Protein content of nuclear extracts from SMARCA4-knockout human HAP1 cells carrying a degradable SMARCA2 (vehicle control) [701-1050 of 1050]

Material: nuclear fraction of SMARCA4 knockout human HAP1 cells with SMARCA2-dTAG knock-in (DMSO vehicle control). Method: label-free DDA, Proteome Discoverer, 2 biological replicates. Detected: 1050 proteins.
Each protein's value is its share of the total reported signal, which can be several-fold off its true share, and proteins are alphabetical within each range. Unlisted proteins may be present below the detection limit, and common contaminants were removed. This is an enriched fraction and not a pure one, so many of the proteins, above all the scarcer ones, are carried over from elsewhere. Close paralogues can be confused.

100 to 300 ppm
Actin-related protein 3 (ACTR3): known location: cytoplasm and cytoskeleton; A-kinase anchor protein 8 (AKAP8): known location: nucleus and nucleolus; Biorientation of chromosomes in cell division protein 1-like 1 (BOD1L1): known location: chromosome; BUD13 homolog (BUD13): known location: nucleus; Leydig cell tumor 10 kDa protein homolog (C19orf53); Chromatin assembly factor 1 subunit B (CHAF1B): known location: nucleus and cytoplasm; Chromodomain-helicase-DNA-binding protein 1 (CHD1): known location: nucleus and cytoplasm; Protein CMSS1 (CMSS1); Cleavage and polyadenylation specificity factor subunit 4 (CPSF4): known location: nucleus; Catenin beta-1 (CTNNB1): known location: cytoplasm and nucleus; Pre-mRNA-splicing factor CWC22 homolog (CWC22): known location: nucleus; Probable ATP-dependent RNA helicase DDX27 (DDX27): known location: nucleus and nucleolus; ATP-dependent RNA helicase DHX8 (DHX8): known location: nucleus; DNA methyltransferase 1-associated protein 1 (DMAP1): known location: nucleus and cytoplasm; Polycomb protein EED (EED): known location: nucleus and chromosome.
Eukaryotic translation initiation factor 1 (EIF1): known location: cytoplasm; Eukaryotic peptide chain release factor subunit 1 (ETF1): known location: cytoplasm; Ras GTPase-activating protein-binding protein 1 (G3BP1): known location: cytoplasm and cytosol; Glyceraldehyde-3-phosphate dehydrogenase (GAPDH): known location: cytoplasm and cytosol; General transcription factor 3C polypeptide 2 (GTF3C2): known location: nucleus; Lysine-specific demethylase 6A (KDM6A): known location: nucleus; Serine beta-lactamase-like protein LACTB, mitochondrial (LACTB): known location: mitochondrion; MAP7 domain-containing protein 1 (MAP7D1): known location: cytoplasm and cytoskeleton; Mediator of RNA polymerase II transcription subunit 23 (MED23): known location: nucleus; C-1-tetrahydrofolate synthase, cytoplasmic (MTHFD1): known location: cytoplasm; Nuclear cap-binding protein subunit 2 (NCBP2): known location: nucleus and cytoplasm; NADH dehydrogenase [ubiquinone] 1 beta subcomplex subunit 11, mitochondrial (NDUFB11): known location: mitochondrion; Nucleolar protein 8 (NOL8): known location: nucleus and nucleolus; Nucleolar protein 16 (NOP16): known location: nucleus and nucleolus; 28S rRNA (cytosine-C(5))-methyltransferase (NSUN5): known location: nucleus and nucleolus.
Tudor-interacting repair regulator protein (NUDT16L1): known location: nucleus; Periphilin-1 (PPHLN1): known location: nucleus and cytoplasm; Peptidylprolyl isomerase domain and WD repeat-containing protein 1 (PPWD1): known location: nucleus; Pre-mRNA-splicing factor 38A (PRPF38A): known location: nucleus; Periodic tryptophan protein 1 homolog (PWP1): known location: nucleus and nucleolus; Probable RNA-binding protein 19 (RBM19): known location: nucleus and nucleolus; Septin-11 (SEPTIN11): known location: cytoplasm and cytoskeleton; S-phase kinase-associated protein 1 (SKP1); SWI/SNF-related matrix-associated actin-dependent regulator of chromatin subfamily B member 1 (SMARCB1): known location: nucleus; Transcription factor Sp3 (SP3): known location: nucleus and pml body; Regulator of nonsense transcripts 3B (UPF3B): known location: nucleus and cytoplasm; U3 small nucleolar RNA-associated protein 14 homolog A (UTP14A): known location: nucleus and nucleolus; Transcriptional repressor protein YY1 (YY1): known location: nucleus; Zinc finger CCCH domain-containing protein 4 (ZC3H4): known location: chromosome; MYND-type zinc finger-containing chromatin reader ZMYND8 (ZMYND8): known location: nucleus and chromosome.

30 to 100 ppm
Actin-related protein 2 (ACTR2): known location: cytoplasm and cytoskeleton; AF4/FMR2 family member 4 (AFF4): known location: nucleus and chromosome; Protein ELYS (AHCTF1): known location: cytoplasm and nucleus; Delta-1-pyrroline-5-carboxylate synthase (ALDH18A1): known location: mitochondrion; RNA demethylase ALKBH5 (ALKBH5): known location: nucleus; Anaphase-promoting complex subunit 4 (ANAPC4): known location: nucleus; Annexin A2 (ANXA2): known location: secreted and extracellular space; AP-2 complex subunit mu (AP2M1): known location: cell membrane and membrane; AT-rich interactive domain-containing protein 1A (ARID1A): known location: nucleus; AT-rich interactive domain-containing protein 3A (ARID3A): known location: nucleus and cytoplasm; Actin-related protein 2/3 complex subunit 1A (ARPC1A): known location: cytoplasm and cytoskeleton; Actin-related protein 2/3 complex subunit 2 (ARPC2): known location: cytoplasm and cytoskeleton; Set1/Ash2 histone methyltransferase complex subunit ASH2 (ASH2L): known location: nucleus; ATPase family AAA domain-containing protein 2 (ATAD2): known location: nucleus; Sarcoplasmic/endoplasmic reticulum calcium ATPase 2 (ATP2A2): known location: endoplasmic reticulum and sarcoplasmic reticulum membrane; Bromodomain adjacent to zinc finger domain protein 2A (BAZ2A): known location: nucleus and nucleolus; Basigin (BSG): known location: melanosome and cell membrane; UPF0688 protein C1orf174 (C1orf174): known location: nucleus; Ashwin (C2orf49): known location: nucleus; Cyclin-K (CCNK): known location: nucleus; Cell division cycle protein 16 homolog (CDC16): known location: cytoplasm and cytoskeleton; Cell division cycle-associated protein 2 (CDCA2): known location: nucleus; Small ribosomal subunit protein mS37 (CHCHD1): known location: mitochondrion and nucleus; Cytoskeleton-associated protein 2 (CKAP2): known location: cytoplasm and cytoskeleton; Polyribonucleotide 5'-hydroxyl-kinase Clp1 (CLP1): known location: nucleus; Clathrin light chain B (CLTB): known location: cytoplasmic vesicle membrane and membrane; Cytochrome c oxidase subunit 5B, mitochondrial (COX5B): known location: mitochondrion.
Cytochrome c oxidase subunit 6B1 (COX6B1): known location: mitochondrion; Cyclic AMP-responsive element-binding protein 1 (CREB1): known location: nucleus; Cold shock domain-containing protein E1 (CSDE1): known location: cytoplasm and stress granule; Casein kinase I isoform epsilon (CSNK1E): known location: cytoplasm and nucleus; Cytochrome c1, heme protein, mitochondrial (CYC1): known location: mitochondrion; Dolichyl-diphosphooligosaccharide--protein glycosyltransferase subunit DAD1 (DAD1): known location: endoplasmic reticulum; Dolichyl-diphosphooligosaccharide--protein glycosyltransferase 48 kDa subunit (DDOST): known location: endoplasmic reticulum; ATP-dependent RNA helicase DDX19A (DDX19A): known location: cytoplasm and nucleus; ATP-dependent RNA helicase DDX55 (DDX55): known location: nucleus and nucleoplasm; ATP-dependent RNA helicase DHX33 (DHX33): known location: nucleus and nucleolus; ATP-dependent DNA/RNA helicase DHX36 (DHX36): known location: nucleus and cytoplasm; Exosome complex exonuclease RRP44 (DIS3): known location: cytoplasm and nucleus; DnaJ homolog subfamily A member 3, mitochondrial (DNAJA3): known location: mitochondrion and cytoplasm; Dihydropyrimidinase-related protein 5 (DPYSL5): known location: cytoplasm; Dystonin (DST): known location: cytoplasm and cytoskeleton; Cytoplasmic dynein 1 light intermediate chain 2 (DYNC1LI2): known location: cytoplasm and cytoskeleton; Cytoplasmic dynein 2 heavy chain 1 (DYNC2H1): known location: cytoplasm and cytoskeleton; Enhancer of mRNA-decapping protein 4 (EDC4): known location: cytoplasm and p-body; Elongation factor 1-beta (EEF1B2); Eukaryotic translation initiation factor 2A (EIF2A); Interferon-induced, double-stranded RNA-activated protein kinase (EIF2AK2): known location: cytoplasm and nucleus; Eukaryotic translation initiation factor 3 subunit B (EIF3B): known location: cytoplasm and stress granule; Eukaryotic initiation factor 4A-I (EIF4A1): known location: cytoplasm and perinuclear region; Eukaryotic translation initiation factor 4 gamma 1 (EIF4G1): known location: cytoplasm and nucleus; Eukaryotic translation initiation factor 5A-1 (EIF5A): known location: cytoplasm and nucleus; Eukaryotic translation initiation factor 5B (EIF5B): known location: cytoplasm; ER membrane protein complex subunit 1 (EMC1): known location: endoplasmic reticulum.
Echinoderm microtubule-associated protein-like 3 (EML3): known location: cytoplasm and cytoskeleton; Band 4.1-like protein 2 (EPB41L2): known location: cytoplasm and cytoskeleton; Exosome complex component RRP40 (EXOSC3): known location: cytoplasm and nucleus; Exosome complex component RRP41 (EXOSC4): known location: cytoplasm and nucleus; Exosome complex component RRP43 (EXOSC8): known location: cytoplasm and nucleus; Constitutive coactivator of PPAR-gamma-like protein 1 (FAM120A): known location: cytoplasm and cell membrane; Protein FAM83D (FAM83D): known location: cytoplasm and cytoskeleton; Protein FAM98A (FAM98A); Fanconi anemia group I protein (FANCI): known location: nucleus and cytoplasm; Phenylalanine--tRNA ligase alpha subunit (FARSA): known location: cytoplasm; Fragile X messenger ribonucleoprotein 1 (FMR1): known location: cytoplasm and cytoplasmic ribonucleoprotein granule; Protein FRG1 (FRG1): known location: nucleus and cajal body; pre-rRNA 2'-O-ribose RNA methyltransferase FTSJ3 (FTSJ3): known location: nucleus and nucleolus; RNA-binding protein FXR2 (FXR2): known location: cytoplasm and cytoplasmic ribonucleoprotein granule; Nucleolar GTP-binding protein 2 (GNL2): known location: nucleus and nucleolus; Glypican-4 (GPC4): known location: cell membrane and secreted; Glutamate-rich WD repeat-containing protein 1 (GRWD1): known location: nucleus and nucleolus; G2 and S phase-expressed protein 1 (GTSE1): known location: cytoplasm and cytoskeleton; Histone H2A type 3 (H2AC25): known location: nucleus and chromosome; Histone H2A.V (H2AZ2): known location: nucleus and chromosome; Histone H2B type 3-B (H2BC26): known location: nucleus and chromosome; Very-long-chain (3R)-3-hydroxyacyl-CoA dehydratase 3 (HACD3): known location: endoplasmic reticulum; HIRA-interacting protein 3 (HIRIP3): known location: nucleus; Endoplasmin (HSP90B1): known location: endoplasmic reticulum and sarcoplasmic reticulum lumen; Heat shock 70 kDa protein 4 (HSPA4): known location: cytoplasm; Isoleucine--tRNA ligase, cytoplasmic (IARS1): known location: cytoplasm and cytosol; Insulin-like growth factor 2 mRNA-binding protein 2 (IGF2BP2): known location: nucleus and cytoplasm.
Insulin-like growth factor 2 mRNA-binding protein 3 (IGF2BP3): known location: nucleus and cytoplasm; Integrator complex subunit 11 (INTS11): known location: nucleus and cytoplasm; Integrator complex subunit 13 (INTS13): known location: nucleus and cytoplasm; Integrator complex subunit 4 (INTS4): known location: nucleus and cytoplasm; Integrator complex subunit 8 (INTS8): known location: nucleus and chromosome; Lysine--tRNA ligase (KARS1): known location: cytoplasm and cytosol; Uncharacterized protein KIAA1671 (KIAA1671); Kinesin-like protein KIF14 (KIF14): known location: nucleus and cytoplasm; Kinesin-like protein KIF20B (KIF20B): known location: nucleus and cytoplasm; Kinesin-like protein KIF22 (KIF22): known location: nucleus and cytoplasm; Kinesin-1 heavy chain (KIF5B): known location: cytoplasm and cytoskeleton; KIF-binding protein (KIFBP): known location: cytoplasm and cytoskeleton; DNA/RNA-binding protein KIN17 (KIN): known location: nucleus and cytoplasm; Krueppel-like factor 16 (KLF16): known location: nucleus; Histone-lysine N-methyltransferase 2A (KMT2A): known location: nucleus; Importin subunit alpha-5 (KPNA1): known location: cytoplasm and nucleus; Lethal(3)malignant brain tumor-like protein 3 (L3MBTL3): known location: nucleus; LIM and SH3 domain protein 1 (LASP1): known location: cytoplasm and cell cortex; RNA polymerase-associated protein LEO1 (LEO1): known location: nucleus; LIM and calponin homology domains-containing protein 1 (LIMCH1): known location: cytoplasm and cytoskeleton; Lamin-B1 (LMNB1): known location: nucleus; Putative RNA-binding protein Luc7-like 1 (LUC7L); Putative RNA-binding protein Luc7-like 2 (LUC7L2): known location: nucleus and nucleoplasm; Microtubule-associated protein 2 (MAP2): known location: cytoplasm and cytoskeleton; Myc-associated zinc finger protein (MAZ): known location: nucleus; Mediator of RNA polymerase II transcription subunit 12 (MED12): known location: nucleus; Mediator of RNA polymerase II transcription subunit 16 (MED16): known location: nucleus.
Mediator of RNA polymerase II transcription subunit 17 (MED17): known location: nucleus; Mediator of RNA polymerase II transcription subunit 30 (MED30): known location: nucleus; Menin (MEN1): known location: nucleus; Microfibrillar-associated protein 1 (MFAP1): known location: nucleus; Multiple myeloma tumor-associated protein 2 (MMTAG2); Large ribosomal subunit protein uL1m (MRPL1): known location: mitochondrion; Small ribosomal subunit protein mS27 (MRPS27): known location: cytoplasm and mitochondrion; Male-specific lethal 1 homolog (MSL1): known location: nucleus and nucleoplasm; Unconventional myosin-XVIIIa (MYO18A): known location: Golgi and cytoplasm; Unconventional myosin-Ib (MYO1B); Unconventional myosin-Ic (MYO1C): known location: cytoplasm and nucleus; NADH dehydrogenase [ubiquinone] 1 alpha subcomplex subunit 9, mitochondrial (NDUFA9): known location: mitochondrion; Negative elongation factor A (NELFA): known location: nucleus; MKI67 FHA domain-interacting nucleolar phosphoprotein (NIFK): known location: nucleus and nucleolus; Polynucleotide 5'-hydroxyl-kinase NOL9 (NOL9): known location: nucleus and nucleolus; Nucleolar protein 14 (NOP14): known location: nucleus and nucleolus; Histone-lysine N-methyltransferase NSD3 (NSD3): known location: nucleus and chromosome; Nuclear pore complex protein Nup93 (NUP93): known location: nucleus and nuclear pore complex; Nuclear valosin-containing protein-like (NVL): known location: nucleus and nucleoplasm; NTF2-related export protein 1 (NXT1): known location: nucleus and cytoplasm; Oligophrenin-1 (OPHN1): known location: postsynapse and presynapse; Polyadenylate-binding protein 4 (PABPC4): known location: cytoplasm; PAX3- and PAX7-binding protein 1 (PAXBP1): known location: nucleus; Proliferating cell nuclear antigen (PCNA): known location: nucleus; Sister chromatid cohesion protein PDS5 homolog B (PDS5B): known location: nucleus; PDZ domain-containing protein 11 (PDZD11): known location: secreted and cytoplasm; Histone lysine demethylase PHF8 (PHF8): known location: nucleus and nucleolus.
Arginine/serine-rich protein PNISR (PNISR): known location: nucleus; DNA-directed RNA polymerase, mitochondrial (POLRMT): known location: mitochondrion; Protein phosphatase 1 regulatory subunit 12B (PPP1R12B): known location: cytoplasm and cytoskeleton; Proline-rich protein PRCC (PRCC): known location: nucleus; cAMP-dependent protein kinase catalytic subunit alpha (PRKACA): known location: cytoplasm and cell membrane; Protein PRRC2C (PRRC2C): known location: cytoplasm and stress granule; Proline/serine-rich coiled-coil protein 1 (PSRC1): known location: cytoplasm and cytoskeleton; Polypyrimidine tract-binding protein 3 (PTBP3); Periodic tryptophan protein 2 homolog (PWP2): known location: nucleus and nucleolus; Pyrroline-5-carboxylate reductase 2 (PYCR2): known location: cytoplasm and mitochondrion; Glutamine--tRNA ligase (QARS1): known location: cytoplasm and cytosol; UV excision repair protein RAD23 homolog B (RAD23B): known location: nucleus and cytoplasm; Ras-related protein Ral-A (RALA): known location: cell membrane and cleavage furrow; Ran-specific GTPase-activating protein (RANBP1); Arginine--tRNA ligase, cytoplasmic (RARS1): known location: cytoplasm and cytosol; RNA-binding protein 33 (RBM33): known location: nucleus and cytoplasm; Transforming protein RhoA (RHOA): known location: cell membrane and cytoplasm; mRNA cap guanine-N(7) methyltransferase (RNMT): known location: nucleus; Ribonuclease P protein subunit p38 (RPP38): known location: nucleus and nucleolus; Regulation of nuclear pre-mRNA domain-containing protein 1B (RPRD1B): known location: nucleus; Small ribosomal subunit protein eS21 (RPS21): known location: cytoplasm and cytosol; RNA transcription, translation and transport factor protein (RTRAF): known location: nucleus and cytoplasm; Histone deacetylase complex subunit SAP130 (SAP130): known location: nucleus; Septin-8 (SEPTIN8): known location: cytoplasm and cytoskeleton; Protein Shroom2 (SHROOM2): known location: apical cell membrane and cell junction; SLAIN motif-containing protein 2 (SLAIN2): known location: cytoplasm and cytoskeleton; SWI/SNF complex subunit SMARCC2 (SMARCC2): known location: nucleus.
Structural maintenance of chromosomes protein 4 (SMC4): known location: nucleus and cytoplasm; Structural maintenance of chromosomes protein 5 (SMC5): known location: nucleus and chromosome; Structural maintenance of chromosomes protein 6 (SMC6): known location: nucleus and chromosome; Transcription factor Sp1 (SP1): known location: nucleus and cytoplasm; Spermatogenesis-associated serine-rich protein 2 (SPATS2): known location: cytoplasm; SPATS2-like protein (SPATS2L): known location: cytoplasm and nucleus; 28S rRNA (uridine-N(3))-methyltransferase (SPOUT1): known location: cytoplasm and cytoskeleton; Splicing regulatory glutamine/lysine-rich protein 1 (SREK1): known location: nucleus; Serum response factor-binding protein 1 (SRFBP1): known location: cytoplasm and perinuclear region; Lupus La protein (SSB): known location: nucleus; Polycomb protein SUZ12 (SUZ12): known location: nucleus; Transcription initiation factor TFIID subunit 4 (TAF4): known location: nucleus; Transcription initiation factor TFIID subunit 9B (TAF9B): known location: nucleus; F-box-like/WD repeat-containing protein TBL1XR1 (TBL1XR1): known location: nucleus; Transducin beta-like protein 3 (TBL3): known location: nucleus and nucleolus; Alpha-globin transcription factor CP2 (TFCP2): known location: nucleus; Mitochondrial import inner membrane translocase subunit Tim8 B (TIMM8B): known location: mitochondrion; Transmembrane emp24 domain-containing protein 9 (TMED9): known location: endoplasmic reticulum and Golgi; Transmembrane protein 33 (TMEM33): known location: endoplasmic reticulum and melanosome; Mitochondrial import receptor subunit TOM70 (TOMM70): known location: mitochondrion; Cellular tumor antigen p53 (TP53): known location: cytoplasm and nucleus; E3 ubiquitin-protein ligase TRIM4 (TRIM4): known location: cytoplasm; tRNA (guanine(27)-N(2))-dimethyltransferase (TRMT1L): known location: nucleus and nucleolus; Transcription termination factor 2 (TTF2): known location: cytoplasm and nucleus; Tubulin beta-6 chain (TUBB6): known location: cytoplasm and cytoskeleton; Thioredoxin (TXN): known location: nucleus and cytoplasm; Ubiquitin-ribosomal protein eL40 fusion protein (UBA52): known location: cytoplasm and nucleus.
Ubiquilin-4 (UBQLN4): known location: nucleus and cytoplasm; Cytochrome b-c1 complex subunit 1, mitochondrial (UQCRC1): known location: mitochondrion; Cytochrome b-c1 complex subunit 2, mitochondrial (UQCRC2): known location: mitochondrion; Something about silencing protein 10 (UTP3): known location: nucleus and nucleolus; U3 small nucleolar RNA-associated protein 4 homolog (UTP4): known location: nucleus and nucleolus; U3 small nucleolar RNA-associated protein 6 homolog (UTP6): known location: nucleus and nucleolus; Valine--tRNA ligase (VARS1); WD repeat-containing protein 36 (WDR36): known location: nucleus and nucleolus; WD repeat-containing protein 75 (WDR75): known location: nucleus and nucleolus; WD repeat-containing protein 76 (WDR76); WD repeat-containing protein 89 (WDR89); 14-3-3 protein theta (YWHAQ): known location: cytoplasm; Zinc finger C3HC-type protein 1 (ZC3HC1): known location: nucleus; Zinc finger CCHC domain-containing protein 8 (ZCCHC8): known location: nucleus and nucleoplasm; Zinc finger protein 318 (ZNF318): known location: nucleus; Zinc finger protein 512B (ZNF512B): known location: nucleus; Zinc finger protein 516 (ZNF516): known location: nucleus; Zinc finger protein 593 (ZNF593): known location: nucleus and nucleolus; Zinc finger protein 687 (ZNF687): known location: cytoplasm and nucleus.

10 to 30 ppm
Complex I assembly factor ACAD9, mitochondrial (ACAD9): known location: mitochondrion; Anaphase-promoting complex subunit 5 (ANAPC5): known location: nucleus and cytoplasm; AP-2 complex subunit alpha-2 (AP2A2): known location: cell membrane and membrane; BCL-6 corepressor-like protein 1 (BCORL1): known location: nucleus; Calcyclin-binding protein (CACYBP): known location: nucleus and cytoplasm; Peripheral plasma membrane protein CASK (CASK): known location: nucleus and cytoplasm; Chromobox protein homolog 1 (CBX1): known location: nucleus; Cell division control protein 42 homolog (CDC42): known location: cell membrane and cytoplasm; Cyclin-dependent kinase 13 (CDK13): known location: nucleus; CAP-Gly domain-containing linker protein 2 (CLIP2): known location: cytoplasm and cytoskeleton; Mitochondrial disaggregase (CLPB): known location: mitochondrion; CTD small phosphatase-like protein 2 (CTDSPL2); Pre-mRNA-splicing factor ATP-dependent RNA helicase PRP16 (DHX38): known location: nucleus; Disks large homolog 1 (DLG1): known location: cell membrane and basolateral cell membrane; Developmentally-regulated GTP-binding protein 1 (DRG1): known location: nucleus and cytoplasm; Histone-lysine N-methyltransferase EHMT1 (EHMT1): known location: nucleus and chromosome.
Eukaryotic translation initiation factor 4B (EIF4B); General transcription and DNA repair factor IIH helicase subunit XPD (ERCC2): known location: nucleus and cytoplasm; Fanconi anemia group D2 protein (FANCD2): known location: nucleus; PDZ domain-containing protein GIPC1 (GIPC1): known location: cytoplasm and membrane; Golgi-associated plant pathogenesis-related protein 1 (GLIPR2): known location: Golgi; Transcription initiation factor IIE subunit beta (GTF2E2): known location: nucleus; Homer protein homolog 2 (HOMER2): known location: cytoplasm and cell membrane; Integrator complex subunit 2 (INTS2): known location: nucleus and cytoplasm; IST1 homolog (IST1): known location: cytoplasmic vesicle and cytoplasm; Histone acetyltransferase KAT7 (KAT7): known location: nucleus and chromosome; Kinesin-like protein KIF20A (KIF20A): known location: Golgi and cytoplasm; La-related protein 4 (LARP4): known location: cytoplasm and stress granule; Lamin-B2 (LMNB2): known location: nucleus; Leucine-rich repeat and WD repeat-containing protein 1 (LRWD1): known location: nucleus and chromosome; Protein LSM14 homolog B (LSM14B): known location: cytoplasm and cytoplasmic ribonucleoprotein granule; Core histone macro-H2A.1 (MACROH2A1): known location: nucleus and chromosome.
Membrane-associated guanylate kinase, WW and PDZ domain-containing protein 1 (MAGI1): known location: cell junction and tight junction; MAP/microtubule affinity-regulating kinase 3 (MARK3): known location: cell membrane and cell projection; Methyl-CpG-binding domain protein 1 (MBD1): known location: nucleus and chromosome; MBT domain-containing protein 1 (MBTD1): known location: nucleus and chromosome; Mediator of RNA polymerase II transcription subunit 29 (MED29): known location: nucleus; Mitotic deacetylase-associated SANT domain protein (MIDEAS): known location: nucleus; Protein ENL (MLLT1): known location: nucleus; CDK-activating kinase assembly factor MAT1 (MNAT1): known location: nucleus; MRG/MORF4L-binding protein (MRGBP): known location: nucleus; Small ribosomal subunit protein uS3m (MRPS24): known location: mitochondrion; Small ribosomal subunit protein uS9m (MRPS9): known location: mitochondrion; NADH dehydrogenase [ubiquinone] iron-sulfur protein 5 (NDUFS5): known location: mitochondrion; E3 SUMO-protein ligase NSE2 (NSMCE2): known location: nucleus and chromosome; Non-structural maintenance of chromosomes element 3 homolog (NSMCE3): known location: cytoplasm and nucleus; Nuclear pore complex protein Nup160 (NUP160): known location: nucleus and nuclear pore complex; Nucleoporin Nup37 (NUP37): known location: chromosome and centromere.
Nuclear pore complex protein Nup88 (NUP88): known location: nucleus and nuclear pore complex; Pre-B-cell leukemia transcription factor 1 (PBX1): known location: nucleus; Inactive tyrosine-protein kinase PEAK1 (PEAK1): known location: cytoplasm and cytoskeleton; Membrane-associated progesterone receptor component 1 (PGRMC1): known location: microsome membrane and smooth endoplasmic reticulum membrane; Phosphatidylinositol-binding clathrin assembly protein (PICALM): known location: cell membrane and membrane; Pre-mRNA-splicing factor 38B (PRPF38B): known location: nucleus; Proteasome subunit alpha type-7 (PSMA7): known location: cytoplasm and nucleus; Pre-mRNA-splicing factor RBM22 (RBM22): known location: nucleus and cytoplasm; Ras-responsive element-binding protein 1 (RREB1): known location: nucleus; Lysine-specific demethylase 9 (RSBN1): known location: nucleus; Vesicle-trafficking protein SEC22b (SEC22B): known location: endoplasmic reticulum and Golgi; Histone-lysine N-methyltransferase SETD2 (SETD2): known location: nucleus and chromosome; Adapter SH3BGRL (SH3BGRL): known location: cytoplasm and cytosol; Signal-induced proliferation-associated protein 1 (SIPA1): known location: nucleus and cytoplasm; Mothers against decapentaplegic homolog 4 (SMAD4): known location: cytoplasm and nucleus; Helicase SRCAP (SRCAP): known location: nucleus.
Signal recognition particle subunit SRP72 (SRP72): known location: cytoplasm and endoplasmic reticulum; Dolichyl-diphosphooligosaccharide--protein glycosyltransferase subunit STT3A (STT3A): known location: endoplasmic reticulum; Surfeit locus protein 6 (SURF6): known location: nucleus and nucleoplasm; Pre-mRNA-splicing factor SYF2 (SYF2): known location: nucleus; Transcription initiation factor TFIID subunit 2 (TAF2): known location: nucleus; DNA topoisomerase 3-alpha (TOP3A): known location: mitochondrion; Torsin-1A-interacting protein 1 (TOR1AIP1): known location: nucleus; Gamma-taxilin (TXLNG): known location: nucleus and cytoplasm; Upstream-binding protein 1 (UBP1): known location: nucleus; Cytochrome b-c1 complex subunit 9 (UQCR10): known location: mitochondrion; rRNA-processing protein UTP23 homolog (UTP23): known location: nucleus and nucleolus; WD repeat-containing protein 48 (WDR48): known location: nucleus and cytoplasm; Zinc fingers and homeoboxes protein 2 (ZHX2): known location: nucleus; Zinc finger protein 362 (ZNF362): known location: nucleus; Zinc finger protein 444 (ZNF444): known location: nucleus; Zinc finger protein 592 (ZNF592): known location: nucleus.

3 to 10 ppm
AT-rich interactive domain-containing protein 4A (ARID4A): known location: nucleus; Lys-63-specific deubiquitinase BRCC36 (BRCC3): known location: nucleus and cytoplasm; Cell division cycle 7-related protein kinase (CDC7): known location: nucleus; Chromodomain Y-like protein (CDYL): known location: nucleus and chromosome; (Bos taurus) similar to C4b-binding protein alpha chain (ENSEMBL:ENSBTAP00000034412); Guanine nucleotide-binding protein subunit alpha-11 (GNA11): known location: cell membrane and cytoplasm; Histone H1.4 (H1-4): known location: nucleus and chromosome; Cation-independent mannose-6-phosphate receptor (IGF2R): known location: Golgi and endosome membrane; RNA-binding protein Musashi homolog 1 (MSI1): known location: cytoplasm and nucleus; DNA polymerase delta catalytic subunit (POLD1): known location: nucleus; Neurabin-1 (PPP1R9A): known location: cytoplasm and cytoskeleton; REST corepressor 3 (RCOR3): known location: nucleus; E3 ubiquitin-protein ligase RING1 (RING1): known location: nucleus; RNA polymerase-associated protein RTF1 homolog (RTF1): known location: nucleus and nucleoplasm; Ski-like protein (SKIL); TRIO and F-actin-binding protein (TRIOBP): known location: nucleus and cytoplasm; Zinc finger protein 462 (ZNF462): known location: nucleus.